Aspergillus fumigatus Af293 mycelium: amphotericin B (4 h) versus DMSO control

Amphotericin B is a polyene antifungal that binds ergosterol in fungal membranes and is still used against Aspergillus infections, including azole-resistant strains. Aspergillus fumigatus Af293 mycelium grown for 20 hours in minimal medium was exposed to 0.125 mg/l amphotericin B or to the DMSO vehicle for 4 hours.

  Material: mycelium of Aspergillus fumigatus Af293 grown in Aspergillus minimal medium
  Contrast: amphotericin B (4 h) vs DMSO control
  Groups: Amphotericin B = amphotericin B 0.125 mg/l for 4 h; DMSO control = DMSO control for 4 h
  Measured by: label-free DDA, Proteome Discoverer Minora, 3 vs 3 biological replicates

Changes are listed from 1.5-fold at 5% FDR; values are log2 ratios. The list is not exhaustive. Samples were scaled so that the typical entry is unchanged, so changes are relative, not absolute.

Of 3992 proteins compared, 132 were higher and 82 lower in “Amphotericin B” than in “DMSO control”.

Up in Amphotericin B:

| gene or accession | protein name | log2 ratio | same direction in |
| --- | --- | --- | --- |
| Afu3g12830 | Has domain(s) with predicted role in response to stress and integral component of membrane localization | +9.0 | 3/3 |
| Afu5g00800 | Ortholog of Neosartorya fischeri NRRL 181 : NFIA_041390 and Aspergillus fumigatus A1163 : AFUB_049260 | +5.3 | 3/3 |
| Afu1g12620 | Putative toxin efflux pump | +5.2 | 3/3 |
| Afu2g04200 | 4-hydroxyphenylpyruvate dioxygenase involved in the L-tyrosine degradation pathway | +5.1 | 3/3 |
| Afu8g00710 | Has domain(s) with predicted role in defense response, negative regulation of growth | +4.9 | 3/3 |
| Afu5g02660 | Has domain(s) with predicted oxidoreductase activity and role in oxidation-reduction process | +4.9 | 3/3 |
| Afu5g02640 | Has domain(s) with predicted O-methyltransferase activity | +4.9 | 3/3 |
| Afu3g14260 |  | +4.8 | 3/3 |
| Afu5g10220 | Alcohol dehydrogenase, zinc-containing, putative | +4.8 | 3/3 |
| Afu6g11790 |  | +4.6 | 3/3 |
| Afu4g09230 |  | +4.4 | 3/3 |
| Afu6g03690 | Putative P-type ATPase sodium pump | +4.4 | 3/3 |
| Afu1g05010 | Putative MFS transporter | +4.3 | 3/3 |
| Afu1g16564 |  | +4.1 | 3/3 |
| Afu2g17300 | Predicted glutathione S transferase | +4.1 | 3/3 |
| Afu1g15920 | Ortholog(s) have ubiquitin-specific protease activity, role in cellular response to drug, protein deubiquitination and nuclear periphery localization | +4.1 | 3/3 |
| Afu6g13740 | Ortholog of A. nidulans FGSC A4 : AN0723, A. fumigatus Af293 : Afu1g13990, A. niger CBS 513.88 : An08g07150, An05g01960 and A. oryzae RIB40 : AO090103000371 | +3.9 | 3/3 |
| Afu7g06680 | AAA-family ATPase | +3.8 | 3/3 |
| Afu5g10240 |  | +3.7 | 3/3 |
| Afu7g00170 | Prenyltransferase nscD | +3.7 | 3/3 |
| Afu5g02620 | Ortholog(s) have oxidoreductase activity, oxygen binding activity and role in ascospore wall assembly, chlamydospore formation | +3.7 | 3/3 |
| Afu4g03130 | Has domain(s) with predicted hydrolase activity | +3.6 | 3/3 |
| Afu4g04110 | Ortholog(s) have cytosol, nucleus localization | +3.5 | 3/3 |
| Afu7g02010 | Has domain(s) with predicted heme binding activity | +3.4 | 3/3 |
| Afu3g05690 | Ortholog(s) have role in transport and endoplasmic reticulum, integral component of Golgi membrane localization | +3.4 | 3/3 |
| Afu3g12900 | Putative transporter | +3.4 | 3/3 |
| Afu7g00120 | Beta-lactamase-like thioesterase nscB | +3.2 | 3/3 |
| Afu1g17180 | Putative pyridine nucleotide-disulphide oxidoreductase | +3.2 | 3/3 |
| Afu5g02630 |  | +3.1 | 3/3 |
| Afu2g09230 | Ortholog(s) have nucleolus localization | +3.0 | 3/3 |
| Afu4g03440 |  | +2.9 | 3/3 |
| Afu4g04120 |  | +2.9 | 3/3 |
| Afu3g00730 | Protein with Yap1-dependent induction in response to hydrogen peroxide | +2.9 | 3/3 |
| Afu1g00500 | FMN dependent dehydrogenase | +2.9 | 3/3 |
| Afu1g04150 |  | +2.8 | 3/3 |
| Afu1g13550 | Protein of unknown function identified by mass spectrometry | +2.8 | 3/3 |
| Afu4g00430 |  | +2.7 | 3/3 |
| Afu2g13080 |  | +2.7 | 3/3 |
| Afu1g07750 | Ortholog(s) have role in chromatin remodeling and Clr6 histone deacetylase complex I'', Rpd3L-Expanded complex, Rpd3S complex localization | +2.7 | 3/3 |
| Afu4g00770 |  | +2.7 | 3/3 |
| Afu2g04230 | Putative fumarylacetoacetate hydrolase:induced by L-tyrosine | +2.7 | 3/3 |
| Afu2g04440 | Ortholog(s) have cytosol localization | +2.6 | 3/3 |
| Afu2g03630 |  | +2.6 | 3/3 |
| Afu6g07970 | Putative calpain-like protein | +2.6 | 3/3 |
| Afu7g04130 | Ortholog(s) have polynucleotide adenylyltransferase activity, ribosomal large subunit binding activity | +2.6 | 3/3 |
| Afu5g01030 | Putative glyceraldehyde 3-phosphate dehydrogenase | +2.6 | 3/3 |
| Afu1g14300 | Putative fasciclin domain family protein with a predicted role in cell adhesion | +2.6 | 3/3 |
| Afu5g08810 | Has domain(s) with predicted catalytic activity | +2.6 | 3/3 |
| Afu5g00870 | Ortholog of Aspergillus fumigatus A1163 : AFUB_049320 | +2.4 | 3/3 |
| Afu2g13940 |  | +2.4 | 3/3 |
| Afu5g03520 | Immunoreactive secreted protein | +2.4 | 3/3 |
| Afu4g13030 | Ortholog(s) have mitochondrion localization | +2.4 | 3/3 |
| Afu8g01850 | Has domain(s) with predicted inorganic phosphate transmembrane transporter activity, role in phosphate ion transport and membrane localization | +2.3 | 3/3 |
| Afu4g01560 | Putative major facilitator superfamily (MFS) myo-inositol transporter | +2.2 | 3/3 |
| Afu2g02490 |  | +2.2 | 3/3 |
| Afu1g17630 |  | +2.2 | 3/3 |
| Afu3g09960 | Putative aureobasidin resistance protein | +2.1 | 3/3 |
| Afu8g01160 |  | +2.1 | 3/3 |
| Afu7g06350 | Putative phosphate transporter, phoB-regulated | +2.0 | 3/3 |
| Afu4g07100 | Ortholog(s) have protein anchor activity and role in establishment of spindle pole body localization to nuclear envelope, mitotic spindle assembly | +2.0 | 3/3 |
| Afu1g00510 | D-lactate dehydrogenase (cytochrome) | +2.0 | 3/3 |
| Afu2g05810 | Putative dienelactone hydrolase | +2.0 | 3/3 |
| Afu1g13230 | Ortholog(s) have nucleotidyltransferase activity | +2.0 | 3/3 |
| Afu6g05350 | Putative aspartic-type endopeptidase | +2.0 | 3/3 |
| Afu1g13370 | Putative aldo-keto reductase | +2.0 | 3/3 |
| Afu2g12780 |  | +1.9 | 3/3 |
| Afu4g09440 | Putative P-type ATPase sodium transporter | +1.9 | 3/3 |
| Afu7g06770 | Conserved protein of unknown function | +1.9 | 3/3 |
| Afu3g00640 | Protein of unknown function identified by mass spectrometry | +1.9 | 3/3 |
| Afu3g09640 | Putative cAMP independent regulatory protein | +1.9 | 3/3 |
| Afu8g04190 |  | +1.9 | 3/3 |
| Afu3g11320 |  | +1.9 | 3/3 |
| Afu1g13660 | Has domain(s) with predicted FAD binding, oxidoreductase activity and role in metabolic process | +1.9 | 3/3 |
| Afu7g00150 | FAD-dependent monooxygenase nscC | +1.8 | 3/3 |
| Afu1g09790 |  | +1.8 | 3/3 |
| Afu3g01850 | Has domain(s) with predicted protein-arginine deiminase activity and role in putrescine biosynthetic process | +1.8 | 3/3 |
| Afu4g14800 | Putative short chain dehydrogenase | +1.8 | 3/3 |
| Afu3g14030 | Putative alkaline phosphatase, phoB-regulated | +1.8 | 3/3 |
| Afu8g07100 |  | +1.7 | 3/3 |
| Afu3g05480 | Ortholog(s) have cystathionine gamma-synthase activity and cytosol, nucleus localization | +1.7 | 3/3 |
| Afu2g08480 | ATP-dependent RNA helicase | +1.7 | 3/3 |
| Afu5g02870 | Has domain(s) with predicted oxidoreductase activity and role in metabolic process | +1.7 | 3/3 |
| Afu1g12700 |  | +1.6 | 3/3 |
| Afu1g15260 |  | +1.6 | 3/3 |
| Afu8g05580 | Putative coenzyme A transferase | +1.6 | 3/3 |
| Afu6g00290 | Has domain(s) with predicted catalytic activity, pyridoxal phosphate binding activity and role in biosynthetic process | +1.6 | 3/3 |
| Afu4g09170 | Has domain(s) with predicted role in anion transport and integral component of membrane localization | +1.5 | 3/3 |
| Afu5g09220 | Ortholog(s) have cytosol localization | +1.5 | 3/3 |
| Afu3g08310 | Has domain(s) with predicted hydrolase activity and role in metabolic process | +1.5 | 3/3 |
| Afu3g09380 | Ortholog(s) have cytosol, nucleus localization | +1.5 | 3/3 |
| Afu6g13530 |  | +1.4 | 3/3 |
| Afu4g01580 | Putative ankyrin repeat protein | +1.3 | 3/3 |
| Afu5g14770 |  | +1.3 | 3/3 |
| Afu4g12590 | Conidia-enriched protein of unknown function | +1.3 | 3/3 |
| Afu4g05900 | Transcript up-regulated in conidia exposed to neutrophils | +1.3 | 3/3 |
| Afu3g02280 | Putative alpha,alpha-trehalose glucohydrolase | +1.3 | 3/3 |
| Afu4g10770 | Psi-producing oxygenase A | +1.3 | 3/3 |
| Afu3g09110 | Ortholog(s) have cytoplasm, nucleus localization | +1.3 | 3/3 |
| Afu2g15900 | Ortholog(s) have role in regulation of cell size and cytoplasm, nucleus localization | +1.3 | 3/3 |
| Afu6g04220 | Ortholog(s) have role in retrograde transport, endosome to Golgi and cytosol, late endosome, nucleus localization | +1.2 | 3/3 |
| Afu3g04230 | Ortholog(s) have cytosol, nucleus localization | +1.2 | 3/3 |
| Afu5g12010 | Ortholog(s) have protein serine/threonine phosphatase activity | +1.2 | 3/3 |
| Afu2g01530 |  | +1.1 | 3/3 |
| Afu2g09570 |  | +1.1 | 3/3 |
| Afu6g06540 | Ortholog(s) have protein complex scaffold activity | +1.1 | 3/3 |
| Afu2g11750 | Ortholog(s) have mitochondrion localization | +1.1 | 3/3 |
| Afu3g05740 | Aldose 1-epimerase | +1.1 | 3/3 |
| Afu2g08550 | Parvulin-like peptidyl-prolyl cis-trans isomerase | +1.1 | 3/3 |
| Afu3g03280 | Putative FAD binding monooxygenase | +1.1 | 3/3 |
| Afu4g14380 | protein of unknown function | +1.0 | 3/3 |
| Afu6g09317 | Has domain(s) with predicted role in cell wall macromolecule catabolic process | +1.0 | 3/3 |
| Afu4g03120 | Ortholog(s) have L-lactate dehydrogenase (cytochrome) activity, role in lactate metabolic process and glyoxysome, mitochondrial intermembrane space localization | +1.0 | 3/3 |
| Afu2g06000 | Putative NAD+ dependent glutamate dehydrogenase | +1.0 | 3/3 |
| Afu5g08040 |  | +1.0 | 3/3 |
| Afu2g13295 | Ortholog(s) have hercynylcysteine sulfoxide lyase activity (ergothioneine-forming), hercynylselenocysteine lyase activity (selenoneine-forming) a | +1.0 | 3/3 |
| Afu7g05670 |  | +0.9 | 3/3 |
| Afu3g05570 | Has domain(s) with predicted nucleic acid binding, zinc ion binding activity | +0.9 | 3/3 |
| Afu2g12450 | Putative hydroxymethylglutaryl-CoA lyase | +0.9 | 3/3 |
| Afu6g08170 |  | +0.9 | 3/3 |
| Afu8g04090 | Putative choline oxidase | +0.9 | 3/3 |
| Afu3g13440 | Stomatin family protein | +0.9 | 3/3 |
| Afu2g10170 | Protein of unknown function identified by mass spectrometry | +0.9 | 3/3 |
| Afu2g07750 | Has domain(s) with predicted hydrolase activity, hydrolase activity, acting on acid halide bonds, in C-halide compounds activity and role in metabolic process | +0.9 | 3/3 |
| Afu2g13110 | Cytochrome c | +0.9 | 3/3 |
| Afu6g10600 | Ortholog(s) have cytosol, nucleus localization | +0.9 | 3/3 |
| Afu5g01780 |  | +0.9 | 3/3 |
| Afu6g11360 | Ortholog(s) have mitochondrion localization | +0.8 | 3/3 |
| Afu3g12910 | Putative O-methyltransferase | +0.8 | 3/3 |
| Afu3g13010 | Has domain(s) with predicted hydrolase activity | +0.8 | 3/3 |
| Afu4g09140 | L-ornithine aminotransferase | +0.8 | 3/3 |
| Afu4g08660 | Oligosaccharyltransferase subunit ribophorin II with a predicted role in N-linked protein glycosylation | +0.7 | 3/3 |
| Afu5g10640 | Ortholog(s) have mRNA binding, tyrosine-tRNA ligase activity, role in tyrosyl-tRNA aminoacylation and cytosol, nucleus localization | +0.6 | 3/3 |

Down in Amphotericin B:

| gene or accession | description | log2 ratio | same direction in |
| --- | --- | --- | --- |
| Afu6g13980 | Polyprenyl transferase pyr6 | -4.7 | 3/3 |
| Afu5g12370 | Ortholog(s) have histone methyltransferase activity (H3-K4 specific) activity | -4.0 | 3/3 |
| Afu4g13630 | PE repeat family protein | -4.0 | 2/2 |
| Afu2g07710 |  | -3.8 | 3/3 |
| Afu2g14250 |  | -3.7 | 3/3 |
| Afu1g04610 | Ortholog(s) have nucleolus localization | -3.7 | 3/3 |
| Afu5g03680 | Ortholog(s) have SAGA complex, cytosol, transcription factor TFIID complex localization | -3.4 | 3/3 |
| Afu7g08590 | Ortholog of Aspergillus fumigatus A1163 : AFUB_097740 | -3.2 | 3/3 |
| Afu5g12510 | Putative adenylate-forming enzyme | -3.1 | 3/3 |
| Afu5g07430 | Ortholog(s) have Rho guanyl-nucleotide exchange factor activity | -3.0 | 2/2 |
| Afu1g04590 | Ortholog(s) have histone acetyltransferase activity and role in histone acetylation, regulation of transcription from RNA polymerase II promoter | -2.9 | 3/3 |
| Afu5g01800 | DNA repair protein | -2.6 | 3/3 |
| Afu2g10770 | putative transcription factor | -2.6 | 3/3 |
| Afu6g13920 | Nicotinic acid-CoA ligase pyr1 | -2.5 | 3/3 |
| AfuMt00050 | Has domain(s) with predicted NADH dehydrogenase (ubiquinone) activity and role in oxidation-reduction process | -2.5 | 3/3 |
| Afu5g14860 | Has domain(s) with predicted electron carrier activity, heme binding, iron ion binding, oxidoreductase activity, acting on paired donors, wi | -2.5 | 3/3 |
| Afu8g02760 | Putative mitochondrial ornithine carrier protein | -2.4 | 3/3 |
| Afu5g01180 |  | -2.4 | 3/3 |
| Afu6g05150 | Transcriptional corepressor | -2.3 | 3/3 |
| Afu4g04170 | Has domain(s) with predicted carbon-nitrogen ligase activity, with glutamine as amido-N-donor activity | -2.2 | 3/3 |
| Afu3g14340 | protein of unknown function | -2.2 | 3/3 |
| Afu6g09100 | Has domain(s) with predicted catalytic activity | -2.2 | 3/3 |
| Afu2g02070 | Ortholog(s) have cytosol localization | -2.1 | 3/3 |
| Afu4g03595 |  | -2.1 | 3/3 |
| Afu1g12830 | Nitrate reductase | -2.0 | 3/3 |
| Afu6g05174 |  | -2.0 | 3/3 |
| Afu2g07900 | Putative APSES domain transcription factor | -2.0 | 3/3 |
| Afu8g00510 | Fumagillin biosynthesis cluster P450 monooxygenase | -1.9 | 3/3 |
| Afu7g00990 | Ortholog(s) have plasma membrane localization | -1.9 | 3/3 |
| Afu4g09120 | Has domain(s) with predicted GTPase activator activity, zinc ion binding activity | -1.9 | 3/3 |
| Afu3g05790 |  | -1.8 | 3/3 |
| Afu5g00680 |  | -1.8 | 3/3 |
| Afu2g08830 | Ortholog(s) have high-affinity nickel cation transmembrane transporter activity, role in nickel cation import across plasma membrane, regulation of urea | -1.8 | 3/3 |
| Afu3g14540 | Putative 30-kilodalton heat shock protein | -1.8 | 3/3 |
| Afu7g05430 | Ortholog(s) have role in mRNA stabilization, nuclear-transcribed mRNA catabolic process, nonsense-mediated decay and cytosol localization | -1.7 | 3/3 |
| Afu8g00220 | Putative cytochrome P450 | -1.6 | 3/3 |
| Afu3g08250 |  | -1.6 | 3/3 |
| Afu6g14470 |  | -1.6 | 3/3 |
| Afu6g04150 |  | -1.6 | 3/3 |
| Afu1g12850 | Putative nitrate transporter | -1.5 | 3/3 |
| Afu3g03930 | Putative cytochrome P450 monooxygenase | -1.5 | 3/3 |
| Afu6g13940 | Cytochrome P450 monooxygenase pyr3 | -1.5 | 3/3 |
| Afu5g12360 |  | -1.5 | 3/3 |
| Afu2g11475 |  | -1.5 | 3/3 |
| Afu2g08300 | Ortholog(s) have chaperone binding activity, role in ER-associated ubiquitin-dependent protein catabolic process, protein folding in endoplasmic reti | -1.4 | 3/3 |
| Afu5g15050 | Has domain(s) with predicted electron carrier activity, heme binding, iron ion binding, oxidoreductase activity, acting on paired donors, wi | -1.4 | 3/3 |
| Afu2g13580 | Transcript up-regulated in conidia exposed to neutrophils | -1.4 | 3/3 |
| Afu8g00980 |  | -1.4 | 3/3 |
| Afu3g13380 | Putative ribose-phosphate pyrophosphokinase | -1.4 | 3/3 |
| Afu1g12530 |  | -1.4 | 3/3 |
| Afu4g04715 | Ortholog(s) have role in mitochondrial respiratory chain complex IV assembly and mitochondrial inner membrane localization | -1.3 | 3/3 |
| Afu2g02250 | Ortholog(s) have allantoinase activity and role in allantoin assimilation pathway, purine nucleobase catabolic process | -1.3 | 3/3 |
| Afu1g03390 | Putative 60S ribosomal protein L12 | -1.3 | 3/3 |
| Afu3g02380 | Ortholog(s) have role in mRNA cis splicing, via spliceosome and U2-type prespliceosome, U2AF, commitment complex, cytosol localization | -1.3 | 3/3 |
| Afu2g01010 | Putative myo-inositol-phosphate synthase | -1.3 | 3/3 |
| Afu7g04290 | Putative amino acid permease | -1.2 | 3/3 |
| Afu1g17470 | Putative high-affinity nitrate transporter | -1.2 | 3/3 |
| Afu6g08360 | Thiazole biosynthesis enzyme | -1.1 | 3/3 |
| Afu2g05670 | Ortholog(s) have poly(U) RNA binding activity, role in negative regulation of induction of conjugation with cellular fusion by negative regulation of transcri | -1.1 | 3/3 |
| Afu3g13310 | Ortholog(s) have structural constituent of ribosome activity and mitochondrial membrane, mitochondrial small ribosomal subunit localization | -1.0 | 3/3 |
| Afu8g07210 | hydroxymethylglutaryl-CoA synthase | -1.0 | 3/3 |
| Afu1g12180 | Ortholog(s) have GTPase activity, role in cellular response to drug, endoplasmic reticulum inheritance, endoplasmic reticulum membrane fusion, hexos | -1.0 | 3/3 |
| Afu2g13320 |  | -1.0 | 3/3 |
| Afu6g02440 | 60s ribosomal protein L24 | -1.0 | 3/3 |
| Afu3g08770 | Mitochondrial NADH:ubiquinone oxidoreductase subunit involved in oxidative phosphorylation | -0.9 | 3/3 |
| Afu2g02150 | Putative ribosomal protein S10 | -0.9 | 3/3 |
| Afu6g14340 |  | -0.9 | 3/3 |
| Afu5g02740 | Putative alpha-1,2-mannosyltransferase with a predicted role in N-linked protein glycosylation | -0.9 | 3/3 |
| Afu4g10280 | Putative histidine-containing phosphotransfer intermediate protein | -0.9 | 3/3 |
| Afu2g10600 | Putative NADH dehydrogenase | -0.9 | 3/3 |
| Afu3g10340 | Rho-type GTPase | -0.9 | 3/3 |
| Afu2g16530 | Ortholog(s) have extracellular region localization | -0.9 | 3/3 |
| Afu5g01920 |  | -0.9 | 3/3 |
| Afu2g13010 | Putative cytochrome c oxidase polypeptide | -0.9 | 3/3 |
| Afu1g03550 | Putative mitochondrial dihydroxy acid dehydratase | -0.9 | 3/3 |
| Afu5g12680 |  | -0.8 | 3/3 |
| Afu6g10760 | Ortholog(s) have cytosol, nucleus localization | -0.8 | 3/3 |
| Afu5g03560 | Putative glutamyl-tRNA synthetase | -0.8 | 3/3 |
| Afu8g00620 | Putative dimethylallyl tryptophan synthase | -0.8 | 3/3 |
| Afu3g06300 | Small Rho-type GTPase | -0.7 | 3/3 |
| Afu6g06740 | Endoplasmic reticulum calcium ATPase | -0.7 | 3/3 |
| Afu4g13530 | Ortholog(s) have alpha,alpha-trehalase activity, calcium ion binding activity | -0.6 | 3/3 |

The strongest increase, over 500-fold, is in Afu3g12830, a protein with a predicted stress-response domain. Other large increases include a putative toxin efflux pump, 4-hydroxyphenylpyruvate dioxygenase of tyrosine catabolism, an MFS transporter, a glutathione S-transferase, and the fumicycline-cluster enzymes NscB, NscC and NscD. Among decreased proteins are the pyripyropene biosynthesis enzymes Pyr6 and Pyr1, a fumagillin-cluster P450, and several chromatin and transcription regulators.